Title: BT_0502 (TonB-dependent outer membrane receptor) in Bacteroides thetaiotaomicron [Q8AAG3]

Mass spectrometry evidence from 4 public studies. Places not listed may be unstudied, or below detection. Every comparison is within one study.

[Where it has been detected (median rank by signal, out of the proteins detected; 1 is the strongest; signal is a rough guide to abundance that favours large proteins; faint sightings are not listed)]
- cultured cells: no. 1100 of 2000 (2 studies, 790 to 1400)

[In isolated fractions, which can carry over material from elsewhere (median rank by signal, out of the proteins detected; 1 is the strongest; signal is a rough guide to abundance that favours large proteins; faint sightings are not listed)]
- cultured cells, membranes: no. 63 of 3200 (1 study)

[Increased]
- glucose-6-phosphate dehydrogenase (BT1221) deletion vs wild type, in outer membrane vesicles from cultures of Bacteroides thetaiotaomicron VPI-5482: 4.2x (n=5)
- ppGpp0 in rokA deletion vs rokA deletion alone, in whole cells of Bacteroides thetaiotaomicron VPI-5482: 1.7x (n=5)

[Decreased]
- BT1221 (G6PDH) deletion vs wild type, in whole cells of Bacteroides thetaiotaomicron VPI-5482: 1.9x (n=6)
- rokA (glucokinase) deletion vs wild type, in whole cells of Bacteroides thetaiotaomicron VPI-5482: 7.6x (n=5)
- rokA deletion in ppGpp0 background vs ppGpp0 alone, in whole cells of Bacteroides thetaiotaomicron VPI-5482: 4.2x (n=6)